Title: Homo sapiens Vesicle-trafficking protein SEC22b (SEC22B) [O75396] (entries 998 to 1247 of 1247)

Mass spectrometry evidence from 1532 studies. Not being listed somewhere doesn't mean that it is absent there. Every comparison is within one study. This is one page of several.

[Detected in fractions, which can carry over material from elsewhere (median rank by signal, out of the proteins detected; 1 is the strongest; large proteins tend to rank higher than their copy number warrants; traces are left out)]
* fibroblasts, nucleus (Homo sapiens with Murine respirovirus) — rank 1300 of 6600 (1 study)
* HEK293 cells, nucleoplasm — rank 1000 of 3700 (2 studies, 990 to 1000)
* LAPC-4 cells, extracellular vesicles — rank 1300 of 5600 (1 study)
* K562 cells, NP-40-soluble fraction — rank 1300 of 5400 (1 study)

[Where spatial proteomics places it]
* endoplasmic reticulum — Flp-In 293 cells, SGBS adipocytes, U2OS cells, THP-1 cells, iNeurons, CFBE41o- cells, A549 cells
* cytoplasm (UniProt gives endoplasmic reticulum and Golgi) — MRC-5 cells, fibroblasts, HCT116 cells

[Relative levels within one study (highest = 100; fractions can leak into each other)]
* thyroid cancer cells 100, central nervous system cancer cell lines 91, pleura cancer cell lines 86, biliary tract cancer cell lines 69, down to esophagus cancer cell lines 32
* RERF-LC-KJ cells 100, ABC-1 cells 46, PC-3 cells 21
* hCMEC/D3 cells crude membranes 100, hCMEC/D3 cells plasma membrane 70, HBMEC/ciB cells crude membranes 35, HBMEC/ciB cells plasma membrane 22
* SUM185PE cells 100, MDA-MB-231 cells 83, HCC2157 cells 70, HCC1937 cells 67, down to HCC1599 cells 55
* cortical neurons 100, neural progenitor cells 98, induced pluripotent stem cells 33
* hepatic stellate cells 100, hepatocytes 71, Kupffer cells 41, liver sinusoidal endothelial cells 26
* foreskin fibroblasts 100, embryoid bodies 31, induced pluripotent stem cells 22
* foreskin fibroblasts 100, embryoid bodies 34, embryonic stem cells 29
* foreskin fibroblasts 100, embryoid bodies 39, embryonic stem cells 34
* A-498 cells 100, ECRF24 cells 92, Caki-1 cells 68, Caki-2 cells 54, down to ACHN cells 40
* EBV B lymphoblastoid cells cell surface 100, SEM cells cell surface 29, RS4;11 cells cell surface 27, REH cells cell surface 19, down to SUP-B15 cells cell surface 11
* PL-21 cells 100, THP-1 cells 85, UT-7 cells 85, SD-1 cells 83, down to Kasumi-1 cells 33
* RPMI-7951 cells 100, SK-MEL-3 cells 97, G-361 cells 67, SH-4 cells 63, down to A375 cells 43
* COR-L24 cells 100, SU.86.86 cells 97, KYSE-270 cells 66, TT cells 47
* foreskin fibroblasts 100, 2102Ep cells 24, embryonic stem cells 9
* iPSC-derived endothelial cells 100, HUVEC 64, induced pluripotent stem cells 16
* fractions of trophectoderm stem cells: nanovesicles 100, whole 75, extracellular vesicles 19
* SK-N-AS cells 100, Jurkat cells 95, HEK293T cells 60, CAL-33 cells 46
* adipocytes 100, white adipose tissue 79, stromal vascular fraction 27
* RPE1 cells 100, U2OS cells 92, HEK293T cells 43, HCT116 cells 32
* SNU-387 cells 100, HLF cells 74, HLE cells 44, SNU-182 cells 43, down to HuH-1 cells 25
* SK-MEL-2 cells 100, A431 cells 73, LPS141 cells 61, MCF7 cells 53, down to NCI-H2030 cells 20
* cancer-associated fibroblasts culture medium 100, lung cancer cell lines culture medium 79, colorectal cancer cell lines culture medium 54, pancreatic cancer cell lines culture medium 53
* AsPC-1 cells 100, Panc 10.05 cells 89, HPAC cells 72, PANC-1 cells 56, down to MIA PaCa-2 cells 46
* MCF7 cells 100, LNCaP cells 89, GAMG cells 60, U2OS cells 43, down to A549 cells 9
* SNU-387 cells 100, HLF cells 74, HLE cells 45, SNU-182 cells 43, down to HuH-1 cells 26
* NCI-H23 cells culture medium 100, NCI-H1437 cells culture medium 53, NCI-H1975 cells culture medium 46
* ES-2 cells 100, OVSAHO cells 85, KURAMOCHI cells 74, CaOV3 cells 69, down to A2780 cells 17
* bone marrow reticulocytes 100, reticulocytes 39, red blood cells 21
* MOLM-16 cells 100, NOMO-1 cells 29, K562 cells 20
* fractions of HEK293T cells: REEP5-positive ER membrane vesicles 100, microsomes 15, whole 5
* fractions of HEK293T cells: SEC61b-positive ER membrane vesicles 100, microsomes 40, whole 9

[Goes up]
* human 1BR3-hTERT immortalized fibroblasts; 6 Gy irradiation (48 h) vs untreated, in PBRM1 knockout cells: 1.6× (n=2)
* ascending colon biopsies from pediatric patients; ulcerative colitis affected area vs control: 1.6× (n=30)
* human ASC/TERT1 adipose-derived mesenchymal stem cells carrying an empty vector; osteogenic induction for 14 days vs growth medium (day 0), mock control cells: 2.2× (n=3)
* high-abundance-protein-depleted serum from adult humans; COVID-19 patients vs healthy controls: 1.7× (n=7)
* human bone marrow reticulocytes vs human circulating reticulocytes isolated from peripheral blood; bone marrow (immature) reticulocytes vs circulating reticulocytes: 2.5× (n=4)
* cultured human cells; covalent PIN1 inhibitor CL41 vs DMSO: 1.4× (n=2)
* cultured human cells; covalent PIN1 inhibitor CL71 vs DMSO: 1.4× (n=2)
* cultured human cells (FamC set); Torin plus ATR inhibitor vs Torin alone: 1.4× (n=4)
* cultured human cells (FamB set); Torin plus ATR inhibitor vs Torin alone: 1.3× (n=4)
* embryoid bodies differentiated from human hi12 iPSCs vs human hi12 induced pluripotent stem cells; embryoid bodies vs iPSCs: 1.4× (n=3)
* human H9 embryonic stem cells grown on Matrigel after passage on mouse feeder fibroblasts; DAP5 shRNA knockdown vs non-targeting shRNA: 1.7× (n=4)
* esophageal biopsies from humans; Barrett's esophagus vs normal esophagus: 2.2× (n=5)
* patient-derived GNS166 glioma stem cells cultured as adherent neural stem cell cultures; 5 µM FRB44 vs untreated: 1.8× (n=4)
* patient-derived GNS166 glioma stem cells cultured as adherent neural stem cell cultures; 5 µM FRB56 vs untreated: 1.9× (n=4)
* human HCC827 lung adenocarcinoma cells; gefitinib-resistant HCC827/GR vs parental HCC827: 1.8× (n=3)
* human HEK293T cells; chronic heat stress 39 °C for 4 days vs 37 °C, Hsp90α knockout: 1.5× (n=3)
* human HEK293T cells; chronic heat stress 39 °C for 4 days vs 37 °C, Hsp90β knockout: 1.5× (n=3)
* human HEK293T cells; MG132 vs DMSO in cysteine-free medium: 2.2× (n=4)
* human HEK293T cells; MLN4924 vs DMSO in cysteine-free medium: 1.7× (n=4)
* human induced pluripotent stem cells undergoing hepatogenic differentiation; day 12 of hepatogenic differentiation vs day 0 undifferentiated: 2.4× (n=4)
* human induced pluripotent stem cells undergoing hepatogenic differentiation; day 12 of HC3X differentiation vs day 0 undifferentiated: 3.5× (n=4)
* human induced pluripotent stem cells undergoing hepatogenic differentiation; day 20 of HC3X differentiation vs day 0 undifferentiated: 4.8× (n=4)
* human HL-60 clone 15 cells; sodium butyrate (0.5 mM, 5 days) vs undifferentiated: 1.5× (n=4)
* human HT-1080 fibrosarcoma cells; elesclomol with CuCl2 vs vehicle (DMSO): 1.3× (n=3)
* human hTERT RPE-1 retinal pigment epithelial cells; ionizing radiation-induced senescence vs proliferating cells: 2.4× (n=4)
* human Huh7 hepatoma cells; MERS-CoV infection (24 h) vs mock: 1.3× (n=3)
* human imBMEP-A immortalized bone marrow erythroid progenitor cells; day 7 vs day 0 of differentiation: 1.9× (n=8)
* proliferative early-passage human IMR90 lung fibroblasts; Inflachromene (5 days) vs untreated: 2.1× (n=3)
* induced hepatocytes differentiated from human iPSCs in culture vs human induced pluripotent stem cells; induced hepatocytes vs iPSCs, both control: 4.7× (n=5)
* human hiPSC-derived Ngn2-induced neurons vs human hiPSCs; Ngn2-induced neurons (18 days) vs hiPSCs: 2.1× (n=2)
* H9 human embryonic stem cells differentiating into induced neurons by NGN2 induction; day 4 vs day 0 of neuronal differentiation: 1.4× (n=2)
* H9 human embryonic stem cells differentiating into induced neurons by NGN2 induction; day 6 vs day 0 of neuronal differentiation: 1.4× (n=2)
* H9 human embryonic stem cells differentiating into induced neurons by NGN2 induction; day 8 vs day 0 of neuronal differentiation: 2.2× (n=2)
* H9 human embryonic stem cells differentiating into induced neurons by NGN2 induction; day 10 vs day 0 of neuronal differentiation: 2.4× (n=2)
* H9 human embryonic stem cells differentiating into induced neurons by NGN2 induction; day 12 vs day 0 of neuronal differentiation: 2.3× (n=2)
* human iPSC-derived NGN2-induced glial-free excitatory neurons (igNeurons) differentiated from iPSCs; 9 days of differentiation vs undifferentiated iPSCs: 2.6× (n=3)
* human iPSC-derived NGN2-induced glial-free excitatory neurons (igNeurons) differentiated from iPSCs; day 40 neurons vs undifferentiated iPSCs: 2.7× (n=3)
* human iPSC-derived cells carrying doxycycline-inducible NGN2, cultured feeder-free; day 7 of neuronal induction vs undifferentiated iPSCs: 1.9× (n=3)
* small extracellular vesicles from the supernatant of human iPSC-derived astrocytes; JC polyomavirus infection (day 14) vs mock infection: 1.6× (n=4)
* small extracellular vesicles from the supernatant of human iPSC-derived astrocytes; JC polyomavirus infection (day 21) vs mock infection: 1.7× (n=4)
* small extracellular vesicles from the supernatant of human iPSC-derived astrocytes; JC polyomavirus infection (day 28) vs mock infection: 2.1× (n=4)
* small extracellular vesicles from the supernatant of human iPSC-derived astrocytes; TNFα and IL-1β stimulation (14 days) vs unstimulated: 1.8× (n=5)
* human iPSC-derived cardiomyocytes; day 60 vs day 5 of maturation, wild type: 2.3× (n=3)
* human iPSC-derived cardiomyocytes; day 60 vs day 5 of maturation, cTnC D65A mutant: 3.5× (n=3)
* human iPSC-derived endothelial cells vs human induced pluripotent stem cells; iPSC-derived endothelial cells (day 21) vs undifferentiated iPSCs: 5.6× (n=3)
* human induced pluripotent stem cells differentiated into keratinocytes in culture; day 17 of differentiation vs day 0: 2.3× (n=5)
* human KOLF2.1J iPSCs differentiated into neurons in culture; day 3 of neuronal differentiation vs undifferentiated iPSCs: 1.5× (n=5)
* human KOLF2.1J iPSCs differentiated into neurons in culture; day 7 of neuronal differentiation vs undifferentiated iPSCs: 2.9× (n=5)
* human KOLF2.1J iPSCs differentiated into neurons in culture; day 10 of neuronal differentiation vs undifferentiated iPSCs: 2.9× (n=5)
* human KOLF2.1J iPSCs differentiated into neurons in culture; day 14 of neuronal differentiation vs undifferentiated iPSCs: 2.9× (n=5); this study has 2 more such comparisons
* human NGN3-inducible iPSC-derived neurons (NGN3m line) differentiated in culture; day 3 vs day 0 of doxycycline-induced NGN3 differentiation: 1.6× (n=3)
* human NGN3-inducible iPSC-derived neurons (NGN3m line) differentiated in culture; day 5 vs day 0 of doxycycline-induced NGN3 differentiation: 2.7× (n=3)
* human NGN3-inducible iPSC-derived neurons (NGN3m line) differentiated in culture; day 5 vs day 3 of doxycycline-induced NGN3 differentiation: 1.7× (n=3)
* human Ff-I01 iPSCs differentiated into hepatocyte-like cells in 2D culture; day 4 of differentiation vs day 0 iPSCs: 3.1× (n=2)
* human Ff-I01 iPSCs differentiated into hepatocyte-like cells in 2D culture; day 7 of differentiation vs day 0 iPSCs: 3.8× (n=3)
* human Ff-I01 iPSCs differentiated into hepatocyte-like cells in 2D culture; day 9 of differentiation vs day 0 iPSCs: 3.1× (n=3)
* human Ff-I01 iPSCs differentiated into hepatocyte-like cells in 2D culture; day 11 of differentiation vs day 0 iPSCs: 3.7× (n=3); this study has 3 more such comparisons
* human K562 cells with SNORD127 gene inactivated; PMA vs untreated, in SNORD127-inactivated cells: 2.6× (n=3)
* human K562 cells with SNORD98 gene inactivated; PMA vs untreated, in SNORD98-inactivated cells: 1.7× (n=4)
* human K562 cells with SNORD91A gene inactivated; PMA vs untreated, in SNORD91A-inactivated cells: 1.9× (n=4)
* lysosomes isolated by Lyso-IP from human K562 CRISPRi cells (total lysosomal extract); ATP6V1E1 knockdown vs non-targeting control: 2.2× (n=3)
* human K562 cells stably transduced with a lentiviral vector; LIN28A overexpression vs empty vector: 1.4× (n=3)
* formalin-fixed paraffin-embedded kidney transplant biopsies from patients; polyomavirus BK nephropathy vs stable graft function control: 2.7× (n=5, technical repeats)
* human LNCaP prostate cancer cells vs human RWPE-1 benign prostate epithelial cells; LNCaP prostate cancer cells vs benign RWPE-1 cells, both in MEM: 1.7× (n=3)
* human LNCaP cells grown in charcoal-stripped serum medium; 10 nM R1881 vs ethanol vehicle: 2× (n=3)
* human LNCaP cells; compound T (48 h) vs DMSO: 1.7× (n=3)
* human LUHMES cells differentiated towards neurons in culture; day 15 of differentiation vs day 0, wild type: 2.1× (n=3)
* monocyte-derived myeloid cells from healthy human blood donors vs monocytes from healthy human blood donors; M1 macrophages vs monocytes: 3.5× (n=3)
* monocyte-derived myeloid cells from healthy human blood donors vs monocytes from healthy human blood donors; M2 macrophages vs monocytes: 2.8× (n=3)
* human MCF10A cells; TGF-β1 (10 days) vs untreated: 2.2× (n=2)
* human MCF7 breast cancer cells; STARD7 shRNA knockdown vs control shRNA: 1.5× (n=3)
* human MCF7 breast cancer cells; long-term estrogen-deprived (LTED) vs parental, both serum-starved and unstimulated: 2.2× (n=3)
* human MCF7 breast cancer cells; long-term estrogen-deprived (LTED) cells in their own estrogen-free medium vs parental cells in normal medium: 2× (n=3)
* human MCF7 breast cancer cells; tamoxifen-resistant (TAMR) cells with 4-hydroxytamoxifen vs parental cells in normal medium: 1.7× (n=3)
* human MCF7 breast cancer cells; long-term estrogen deprivation vs parental regular medium: 2.1× (n=3)
* human MDA-MB-231 breast cancer cells; palbociclib (7 days) vs DMSO, in serum-containing medium: 1.6× (n=2)
* human MDA-MB-231 breast cancer cells; palbociclib (7 days) vs DMSO, serum-free medium for the last 24 h: 1.5× (n=3)
* serum-free culture medium of human MDA-MB-231 breast cancer cells; palbociclib (7 days) vs DMSO: 1.8× (n=3)
* human MDA-MB-231 breast cancer cells vs human MCF-10A breast epithelial cells; MDA-MB-231 triple-negative breast cancer cells vs non-tumorigenic MCF-10A cells: 1.9× (n=9)
* human MHH-ES-1 Ewing sarcoma cells with doxycycline-inducible EWSR1-FLI1 shRNA; doxycycline-induced EWSR1-FLI1 knockdown vs untreated: 2.2× (n=3)
* human MM.1S multiple myeloma cells; E14 (1 µM, 18 h) vs DMSO: 1.8× (n=4)
* neural progenitor cells differentiated from human induced pluripotent stem cells vs human induced pluripotent stem cells; neural progenitor cells vs pluripotent stem cells: 3× (n=6)
* 3D neural stem cell spheroids derived from human SBAD2 iPSCs by neural induction vs human SBAD2 induced pluripotent stem cells; day 21 neural stem cells vs day 0 iPSCs: 1.7× (n=5)
* human OMM2.5 uveal melanoma cells expressing Cas9 with a doxycycline-inducible CDS2 sgRNA; doxycycline-induced CDS2 knockout vs DMSO vehicle: 1.3× (n=3)
* human pancreatic ductal adenocarcinoma cells; JWJ-01-306 (5 days) vs DMSO: 2.1× (n=3)
* human pancreatic ductal adenocarcinoma cells; sotorasib plus JWJ-01-306 vs sotorasib alone (5 days): 1.9× (n=3)
* pancreatic cells differentiated in vitro from human embryonic stem cell line HUES8; day 59 duct-like organoids vs day 13 pancreatic progenitors: 1.4× (n=3)
* human PaTu-8902 pancreatic cancer cells; 500 nM brequinar (7 days) vs DMSO: 1.4× (n=3)
* human PaTu-8902 pancreatic cancer cells; 5 uM brequinar (7 days) vs DMSO: 1.3× (n=3)
* human PC3 prostate cancer cells vs human RWPE-1 benign prostate epithelial cells; PC3 prostate cancer cells vs benign RWPE-1 cells, both in MEM: 2.3× (n=3)
* human RD-ES Ewing sarcoma cells with doxycycline-inducible EWSR1-FLI1 shRNA; doxycycline-induced EWSR1-FLI1 knockdown vs untreated: 1.6× (n=3)
* erythrocyte membrane vesicles from human donor erythrocytes, purified by ultracentrifugation on a citrate cushion; blood frozen at -80 °C for 21 days vs fresh, ultracentrifuged vesicles: 3.6× (n=3)
* human ReNcell neural stem cells differentiated into neurons; day 18 vs day 0 of neuronal induction, 2D culture: 1.4× (n=2)
* human RPE1 cells arrested in G1 with palbociclib; palbociclib 6 days vs 2 days: 1.5× (n=3)
* human RPE1 cells arrested in G1 with palbociclib; enlarged cells vs contact-inhibited cells, both in palbociclib for 6 days: 1.3× (n=3)
* human RPTEC/TERT1 renal proximal tubular epithelial cells; FLCN knockout vs FLCN wild-type: 2.4× (n=3)
* in vitro differentiated human SGBS adipocytes; 10 µM TBBPA vs DMSO (8 days): 1.6× (n=4)
* human SH-SY5Y neuroblastoma cells; retinoic acid in 10% FBS for 6 days vs undifferentiated: 2.1× (n=3)
* human SH-SY5Y neuroblastoma cells; retinoic acid then retinoic acid plus TPA in 10% FBS for 6 days vs undifferentiated: 1.7× (n=3)
* human SH-SY5Y neuroblastoma cells; differentiation for 10 days vs undifferentiated, wild type: 1.8× (n=3)
* human pluripotent stem cells differentiating into cerebral organoids; 8 days vs 0 min of differentiation: 1.4× (n=4)
* patient-derived SU-DIPGXIII diffuse midline glioma cells; FB23-2 (8 µM, 24 h) vs DMSO: 1.5× (n=3)
* human SUM159 breast cancer cells; MZ1-resistant vs parental: 1.5× (n=4)
* human SW620 colorectal cancer cells; oxaliplatin vs untreated, both with OGT knockdown: 1.7× (n=3)
* culture supernatant of human THP-1 cells; TNF plus cycloheximide (24 h) vs before treatment: 2.5× (n=4)
* PMA-differentiated human THP-1 macrophages stimulated with LPS and IFNγ for 3 h; 2-bromopalmitate vs DMSO vehicle: 2.2× (n=3)
* PMA-differentiated human THP-1 macrophages vs human THP-1 cells; PMA-differentiated M0 macrophages vs undifferentiated THP-1 monocytes: 2.2× (n=3)
* human U-2 OS osteosarcoma cells; CPSF6 knockdown vs non-silencing control, both at 37 °C: 1.5× (n=4)
* human UM-Chor1 chordoma cells expressing Cas9; TBXT-inhibiting DARPin D4 vs control DARPin E3_5, both with non-targeting sgRNA: 1.6× (n=3)
* human UM-Chor1 chordoma cells expressing Cas9; TBXT-inhibiting DARPin D4 vs control DARPin E3_5, both with IGFBP3 knockout: 1.7× (n=3)

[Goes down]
* primary human brain astrocytes cultured from healthy cortical tissue; HIV-1 and SARS-CoV-2 co-infection vs mock: 1.3× (n=3)
* primary B cells isolated from human peripheral blood and cultured; EBV infection (4 days) vs uninfected: 1.3× (n=3)
* brain tissue from human donors; c9+FTLD-TDP vs healthy control: 1.9× (n=10)
* cultured human cells (FamC set); Torin vs DMSO: 1.4× (n=4)
* frontal cortex tissue homogenates from human donors; cerebral amyloid angiopathy vs non-demented controls (Braak 0-3): 1.7× (n=5)
* hepatic progenitor cells (day 9 of differentiation) derived from human embryonic stem cells; HNF4A DNA-binding domain deletion vs wild type, at day 9: 1.5× (n=4)
* immature hepatocytes (day 16 of differentiation) derived from human embryonic stem cells; HNF4A DNA-binding domain deletion vs wild type, at day 16: 1.9× (n=4)
* human embryonic stem cell-derived skeletal muscle myotubes (GENEA016 line) differentiated in culture; follistatin vs untreated: 1.8× (n=3)
* ionizing radiation-induced senescent human hTERT RPE-1 cells; PRDX6 siRNA vs non-targeting siRNA, in senescent cells: 1.7× (n=8)
* human induced pluripotent stem cells 201B7 vs human dermal fibroblasts HDF1388 in culture; iPSC 201B7 vs parental dermal fibroblasts: 5.4× (n=3)
* RIPA-soluble protein fraction of human liver tissue; severe alcohol-related hepatitis vs healthy liver: 2.1× (n=11)
* RIPA-insoluble protein fraction of human liver tissue; severe alcohol-related hepatitis vs healthy liver: 2.6× (n=11)
* RIPA-insoluble protein fraction of human liver tissue; severe alcohol-related hepatitis vs alcohol-related cirrhosis: 2.6× (n=11)
* airway cells laser-microdissected from human lung tissue sections; fibrotic uninvolved airways vs non-fibrotic control airways: 1.6× (n=6)
* human MDA-MB-231 triple-negative breast cancer cells; radioresistant vs parental (radiosensitive): 1.6× (n=3)
* human OE33 oesophageal adenocarcinoma cells; radioresistant OE33R vs parental radiosensitive OE33P: 1.5× (n=4)
* formalin-fixed paraffin-embedded pancreas tissue from people; pancreatoblastoma vs normal: 2.7× (n=9)
* formalin-fixed paraffin-embedded pancreas tissue from people; pancreatic ductal adenocarcinoma vs normal: 2.5× (n=9)
* formalin-fixed paraffin-embedded pancreas tissue from people; pancreatoblastoma vs acinar cell carcinoma: 1.8× (n=10)
* laser-microdissected cells from formalin-fixed prostate tissue of a patient with signet ring cell carcinoma; signet ring carcinoma cells vs non-cancerous epithelial cells: 1.6× (n=3)
* sputum of people with cystic fibrosis; ELX/TEZ/IVA treatment vs baseline before treatment: 1.7× (n=23)

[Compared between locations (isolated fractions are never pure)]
* Homo sapiens; embryonal carcinoma cells vs foreskin fibroblasts: 3.9× lower (n=3)
* Homo sapiens; primary adipocytes vs stromal vascular fraction: 3.6× higher (n=7)
* extracellular vesicles isolated by density gradient from postmortem brain tissue of individuals with Alzheimer's disease; density fraction 4 (endo-lysosomal-enriched EVs) vs fraction 1 (plasma membrane-enriched EVs): 4.4× higher (n=8)
* extracellular vesicles isolated by density gradient from postmortem brain tissue of individuals with Alzheimer's disease; density fraction 8 vs fraction 1: 2.4× higher (n=5)
* Homo sapiens culture medium; CAF secretome vs colorectal cancer cell secretome: 1.7× higher (n=9)
* Homo sapiens; cancer-associated fibroblasts vs cancer cell lines: 3.6× higher (n=3)
* Homo sapiens CD4+ T cells; membrane/organelle fraction vs cytosol, resting cells: 4.7× higher (n=3)
* cortical brain tissue of healthy adult humans; isolated cerebral vessels vs bulk cortical tissue: 8.2× higher (n=4)
* Homo sapiens cultured cells; nucleus vs cytoplasm in mock-infected cells: 3.6× lower (n=4)
* Homo sapiens; embryonic stem cells vs foreskin fibroblasts: 11× lower (n=3)
* Homo sapiens; fibroblasts vs embryonic stem cells: 4.3× higher (n=3)
* Homo sapiens; fibroblasts vs iPSCs: 4.4× higher (n=3)
* Homo sapiens; foreskin fibroblasts vs H9 embryonic stem cells: 3.5× higher (n=3)
* Homo sapiens; foreskin fibroblasts vs HS980 embryonic stem cells: 2.9× higher (n=3)
* Homo sapiens foreskin fibroblasts; nuclear vs cytoplasmic fraction, mock-infected: 3.1× lower (n=3)
* Homo sapiens HBMEC/ciB cells; plasma membrane vs crude membrane in HBMEC/ciB cells: 1.6× lower (n=3)
* Homo sapiens plasma membrane; HBMEC/ciB vs hCMEC/D3 plasma membrane: 3.1× lower (n=3)
* Homo sapiens; HCT116 vs HCT15 cells, both with BSA vehicle: 1.5× lower (n=6)
* human HEK293T cells expressing cleavable epitope-tagged REEP5; microsomes vs cell lysate: 2.9× higher (n=3)
* human HEK293T cells expressing cleavable epitope-tagged SEC61b; microsomes vs cell lysate: 4.4× higher (n=3)
* Homo sapiens; HT-29 cells vs iPSCs: 1.7× higher (n=3)
* Homo sapiens; Huh-7 Lunet hepatoma cells vs HEK293 cells: 1.6× higher (n=4)
* Homo sapiens; HUVECs vs iPSCs: 3.6× higher (n=3)
* Homo sapiens; KURAMOCHI vs NIHOVCAR3 cells: 2× higher (n=6)
* Homo sapiens; liver sinusoidal endothelial cells vs hepatocytes: 2.7× lower (n=3)
* Homo sapiens; MCF-7 vs HEK293 cells: 3.5× higher (n=3)
* Homo sapiens; hSYN1::dTomato+ neurons vs SOX2::EGFP+ progenitors at day 40: 1.6× lower (n=3)
* Homo sapiens; PC3 vs 22RV1 cells, both vehicle controls in full medium: 2.1× higher (n=2)
* Homo sapiens cell surface; RS4;11 B-ALL cells vs EBV B lymphoblastoid cells: 3.8× lower (n=3)
* Homo sapiens; SCC-25 cells vs HSC-6 cells: 1.7× higher (n=3)
* human SW620 colorectal cancer cells; small membrane-bound remnants vs cell lysate: 2.2× lower (n=3)
* Homo sapiens trophectoderm stem cells; extracellular vesicles vs whole cell lysate: 3.6× lower (n=6)
* Homo sapiens; whole adipose tissue vs stromal vascular fraction: 2.9× higher (n=7)

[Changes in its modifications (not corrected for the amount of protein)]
* K169 ubiquitination (GlyGly-Lys) (O75396): human A549-ACE2 cells; SARS-CoV-2 infection (24 h) vs mock: quantified only in SARS-CoV-2 24 h (n=4)
* K178 ubiquitination (diGly remnant on lysine) (O75396): human SH-SY5Y cells; CCNF knockout vs wild type: 2.1× higher (n=4)
* S137 phosphorylation (O75396): human 59M ovarian cancer cells; CT45 siRNA vs control siRNA, untreated: 1.7× lower (n=4)
* S137 phosphorylation (O75396): human A549-ACE2 cells; SARS-CoV-2 infection (24 h) vs mock: 2.7× higher (n=3)
* S137 phosphorylation (O75396): washed blood platelets from healthy adult volunteers; CRP-XL (10 µg/ml, 5 min) vs resting: 2.4× higher (n=5)
* S137 phosphorylation (O75396): human DLD-1 cells; 10% serum (10 min) vs untreated: 3.1× higher (n=4)
* S137 phosphorylation (O75396): human HaCaT cells; 10% serum (10 min) vs untreated: 5× higher (n=4)
* S137 phosphorylation (O75396): human HCT116 cells; Salmonella infection (30 min) vs uninfected: 1.5× higher (n=3)
* S137 phosphorylation (O75396): left ventricle myocardium of adult humans; advanced heart failure vs non-failing control: 3× lower (n=8)
* S137 phosphorylation (O75396): human hepatocellular carcinoma cells, phosphopeptide-enriched; glucagon vs vehicle: 55× higher (n=4)
* S137 phosphorylation (O75396): human foreskin fibroblast HFF-1 cells; monkeypox virus infection (12 h) vs mock: 15× higher (n=5)
* S137 phosphorylation (O75396): human foreskin fibroblast HFF-1 cells; monkeypox virus infection (24 h) vs mock: 7.2× higher (n=5)
* S137 phosphorylation (O75396): human Jurkat T cells; activation for 15 min vs unstimulated: 1.7× higher (n=3)
* S137 phosphorylation (O75396): human Jurkat T cells; activation for 6 h vs unstimulated: 1.8× higher (n=3)
* S137 phosphorylation (O75396): human Jurkat T cells; activation for 18 h vs unstimulated: 5.8× higher (n=3)
* S137 phosphorylation (O75396): human MDA-MB-231 breast cancer cells; 500 nM HSND80 (24 h) vs DMSO: 3.1× higher (n=4)
* S137 phosphorylation (O75396): human MIA PaCa-2 cells; 10% serum (10 min) vs untreated: 2.7× higher (n=4)
* S137 phosphorylation (O75396): human ML-1 cells; 10% serum (10 min) vs untreated: 1.9× higher (n=4)
* S137 phosphorylation (O75396): human MM.1S multiple myeloma cells; z-VAD-FMK added to carfilzomib vs carfilzomib alone: 2.5× higher (n=3)
* S137 phosphorylation (O75396): human OVCAR5 ovarian cancer cells; cisplatin for 24 h vs untreated, V5 control cells: 1.9× lower (n=4)
* S137 phosphorylation (O75396): human OVCAR5 ovarian cancer cells; cisplatin for 24 h vs untreated, V5-CT45 cells: 2.2× lower (n=4)
* S137 phosphorylation (O75396): human PANC-1 pancreatic carcinoma cells; vvDD-IL2 vaccinia virus infection vs mock: 1.7× lower (n=4)
* S137 phosphorylation (O75396): human RPE1 epithelial cells; DYRK1B-SFB overexpression (doxycycline, 36 h) vs DYRK1B control line: 2.4× higher (n=2)
* S137 phosphorylation (O75396): differentiated human SGBS adipocytes at day 12; 2 µM rosiglitazone vs solvent control: 2.1× higher (n=4)
* S137 phosphorylation (O75396): differentiated human SGBS adipocytes at day 12 vs human SGBS preadipocytes; differentiated adipocytes (solvent) vs preadipocytes: 3× lower (n=4)
* S137 phosphorylation (O75396): human skin-derived mast cells cultured from skin; SCF (8 min) vs untreated: 2.2× higher (n=3)
* S137 phosphorylation (O75396): human skin-derived mast cells cultured from skin; SCF (30 min) vs untreated: 2.5× higher (n=3)
* S137 phosphorylation (O75396): human skin-derived mast cells cultured from foreskin tissue; SCF (8 min) vs untreated: 2.2× higher (n=3)
* S137 phosphorylation (O75396): human skin-derived mast cells cultured from foreskin tissue; SCF (30 min) vs untreated: 2.5× higher (n=3)
* S137 phosphorylation (O75396): human SU-DHL-4 cells; additional 10% serum (10 min) vs untreated: 2.1× lower (n=4)
* S137 phosphorylation (O75396): human SW-480 colorectal adenocarcinoma cells; LB-100 (4 µM, 12 h) vs untreated: 2.1× higher (n=4)
* S137 phosphorylation (O75396): human U251 glioblastoma cells; 10 µM L41 (72 h) vs untreated: 1.9× lower (n=4)
* S137 phosphorylation (O75396): human U251 glioblastoma cells; 10 µM ALGERNON (72 h) vs untreated: 1.8× higher (n=4)
* S164 phosphorylation (O75396): human BL-2 Burkitt lymphoma cells; 30 min anti-IgM stimulation vs unstimulated, both with DMSO solvent: 1.6× higher (n=2)
* S168 phosphorylation (O75396): human Jurkat T cells; activation for 6 h vs unstimulated: 2.8× lower (n=3)
* S168 phosphorylation (O75396): human Jurkat T cells; activation for 18 h vs unstimulated: 2.6× lower (n=3)
* S174 phosphorylation (O75396): human PANC-1 pancreatic carcinoma cells; vvDD-IL2 vaccinia virus infection vs mock: 3.2× higher (n=4)
* S174 phosphorylation (O75396): human RPE1 epithelial cells; DYRK1B-SFB overexpression (doxycycline, 36 h) vs DYRK1B control line: 3× higher (n=2)
* S175 phosphorylation (O75396): human BL-2 Burkitt lymphoma cells; 30 min anti-IgM stimulation vs unstimulated, both with DMSO solvent: 1.8× higher (n=2)
* S175 phosphorylation (O75396): human foreskin fibroblast HFF-1 cells; monkeypox virus infection (24 h) vs mock: 1.7× higher (n=5)
* S175 phosphorylation (O75396): human retinal pigment epithelial cells; okadaic acid vs untreated: 1.5× higher (n=3)
* S175 phosphorylation (O75396): human RPE-1 retinal pigment epithelial cells; DYRK1A(WT)-SFB overexpression vs parental: 1.3× higher (n=4)
* S175 phosphorylation (O75396): human RPE-1 retinal pigment epithelial cells; kinase-dead DYRK1A(K188R)-SFB vs wild-type DYRK1A-SFB overexpression: 1.5× lower (n=4)
* S177 phosphorylation (O75396): human A549-ACE2 cells; SARS-CoV-2 infection (24 h) vs mock: 5× higher (n=3)
* S177 phosphorylation (O75396): human BL-2 Burkitt lymphoma cells; 30 min anti-IgM stimulation vs unstimulated, both with DMSO solvent: 1.6× higher (n=2)
* S177 phosphorylation (O75396): human PANC-1 pancreatic carcinoma cells; vvDD-IL2 vaccinia virus infection vs mock: 1.7× higher (n=4)
* S177 phosphorylation (O75396): human RPE1 epithelial cells; DYRK1B-SFB overexpression (doxycycline, 36 h) vs DYRK1B control line: 2.4× higher (n=2)
* T140 phosphorylation (O75396): human BL-2 Burkitt lymphoma cells; 30 min anti-IgM stimulation vs unstimulated, both with DMSO solvent: 1.3× higher (n=2)